**Haloferax volcanii apt2, purine phosphoribosyltransferase (adenine phosphoribosyltransferase, xanthine-guanine phosphoribosyltransferase**

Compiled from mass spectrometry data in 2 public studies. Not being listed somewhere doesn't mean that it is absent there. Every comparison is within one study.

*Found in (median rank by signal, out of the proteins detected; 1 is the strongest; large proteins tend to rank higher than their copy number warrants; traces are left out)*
* cultured cells; no. 290 of 2200 (1 study)

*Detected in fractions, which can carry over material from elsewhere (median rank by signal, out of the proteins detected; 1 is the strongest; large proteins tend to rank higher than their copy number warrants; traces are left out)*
* cultured cells, soluble fraction; no. 320 of 2200 (1 study)
* cultured cells, membranes; no. 550 of 2200 (1 study)